## Tb927.3.4330, Paraflagellar rod protein 1-5 in Trypanosoma brucei

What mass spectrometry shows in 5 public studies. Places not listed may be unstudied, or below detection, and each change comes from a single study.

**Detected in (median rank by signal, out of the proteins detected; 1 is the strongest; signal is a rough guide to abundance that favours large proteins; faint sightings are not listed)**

* bloodstream form: rank 13 of 3900 (1 study)
* cultured cells: rank 47 of 3600 (3 studies, 22 to 69)

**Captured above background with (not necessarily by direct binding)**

* mtTF1-myc pull-down (tetracycline-induced) vs uninduced control pull-down [anti-Myc pull-downs from digitonin-extracted mitochondria-enriched lysates of procyclic Trypanosoma brucei cells]: quantified only in mtTF1-myc induced (n=3)